**zgc:174260, Thyroxine-binding globulin, Danio rerio**

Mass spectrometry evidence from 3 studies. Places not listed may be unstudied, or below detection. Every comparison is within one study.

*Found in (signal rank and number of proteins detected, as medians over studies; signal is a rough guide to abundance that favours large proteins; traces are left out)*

  embryo [no. 370 of 3800 (1 study)]
  atrium [no. 2800 of 5300 (1 study)]
  ventricle [no. 3200 of 5000 (1 study)]

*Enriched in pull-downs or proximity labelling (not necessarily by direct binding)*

  AHA-labeled (4 mM, 48 h) vs unlabeled control, in BONCAT (DBCO-agarose click) pull-downs from whole zebrafish larvae: quantified only in AHA 48 h (n=3)
  AHA-labeled (12 h, day) vs unlabeled control, in BONCAT (DBCO-agarose click) pull-downs from whole zebrafish larvae: quantified only in AHA day (n=3)